Bos taurus Endoplasmin (HSP90B1)

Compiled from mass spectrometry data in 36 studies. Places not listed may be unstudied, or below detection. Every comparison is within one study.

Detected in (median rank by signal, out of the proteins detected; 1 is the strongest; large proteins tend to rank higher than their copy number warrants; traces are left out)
* testis  #2 of 4400 (1 study)
* 4-6 cell embryo  #8 of 1600 (1 study)
* 8-12 cell embryo  #10 of 1600 (1 study)
* embryo  #12 of 1700 (1 study)
* granulosa cells  #22 of 4100 (1 study)
* submandibular gland  #21 of 3100 (1 study)
* corpus luteum  #16 of 1700 (1 study)
* cumulus cells  #20 of 2100 (1 study)
* anterior pituitary  #30 of 3800 (1 study)
* arcuate nucleus  #38 of 4300 (1 study)
* blastocyst  #30 of 2200 (2 studies, 22 to 37)
* MDBK cells  #44 of 3100 (1 study)
* MDBK cells (Bos taurus with Caprine alphaherpesvirus 1)  #46 of 3100 (1 study)
* oocytes  #23 of 700 (2 studies, 19 to 27)
* endometrial epithelial cells  #42 of 1700 (1 study)
* rumen epithelium  #57 of 3000 (1 study)
* kidney  #85 of 5200 (1 study)
* myoblasts  #87 of 4800 (1 study)
* peripheral blood lymphocytes  #85 of 1900 (1 study)
* soft palate epithelial cells (Bos taurus with Foot-and-mouth disease virus)  #130 of 2400 (1 study)
* milk somatic cells  #240 of 1500 (1 study)
* rumen wall  #160 of 560 (1 study)
* cerebral cortex  #250 of 1200 (1 study)
* liver  #260 of 720 (1 study)
* blood serum  #250 of 400 (1 study)
* sperm  #760 of 1700 (3 studies, 430 to 1300)
* skeletal muscle  #570 of 940 (1 study)

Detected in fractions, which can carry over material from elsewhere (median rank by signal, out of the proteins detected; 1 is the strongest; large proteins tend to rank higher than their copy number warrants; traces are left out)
* oviduct, decellularized extracellular matrix  #31 of 2500 (1 study)
* ovarian medulla, decellularized extracellular matrix  #43 of 2200 (1 study)
* endometrium, decellularized extracellular matrix  #70 of 1900 (1 study)
* ovarian cortex, decellularized extracellular matrix  #94 of 1900 (1 study)
* rod outer segments, membranes  #150 of 2900 (1 study)
* heart, mitochondria  #300 of 3500 (1 study)
* bone, guanidine HCl extract  #150 of 620 (1 study)
* liver, membranes  #190 of 1000 (1 study)
* seminal plasma, extracellular vesicles  #280 of 1800 (1 study)
* uterine fluid, extracellular vesicles  #280 of 1600 (2 studies, 150 to 420)

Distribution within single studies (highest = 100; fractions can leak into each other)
* oviduct decellularized extracellular matrix 100, ovarian medulla decellularized extracellular matrix 54, endometrium decellularized extracellular matrix 27, ovarian cortex decellularized extracellular matrix 27

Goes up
* culture medium of knee articular cartilage explants from 1-2-week-old calves | TNFα/IL-6/sIL-6R cytokines vs untreated | 1.6-fold (n=3)

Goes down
* pools of 4 in vivo-developed embryos from Holstein donor cows | blastocyst vs 8-12 cell stage | 2-fold (n=4)

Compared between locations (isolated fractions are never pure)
* Bos taurus decellularized extracellular matrix | endometrium vs oviduct | 3.7-fold lower (n=10)
* insoluble fraction of lens cortex fiber cells from bovine lenses | outer cortex region 1 vs outer cortex region 2 | 14-fold higher (n=4)
* soluble fraction of lens cortex fiber cells from bovine lenses | outer cortex region 1 vs outer cortex region 2 | 4.2-fold higher (n=4)
* Bos taurus decellularized extracellular matrix | ovarian cortex vs ovarian medulla | 2-fold lower (n=10)